Oryza sativa Os07g0657900 Thioredoxin reductase NTRC

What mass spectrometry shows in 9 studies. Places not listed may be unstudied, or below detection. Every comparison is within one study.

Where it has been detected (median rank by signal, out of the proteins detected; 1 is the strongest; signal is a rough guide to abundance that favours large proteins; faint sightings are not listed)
- leaf | no. 790 of 6200 (7 studies, 330 to 5200)
- leaf (Oryza sativa with Magnaporthe oryzae) | no. 730 of 2300 (1 study)
- seedling | no. 1200 of 4200 (1 study)
- shoot | no. 2100 of 4300 (1 study)
- shoot (Oryza sativa with Rhizoctonia solani) | no. 2200 of 4300 (1 study)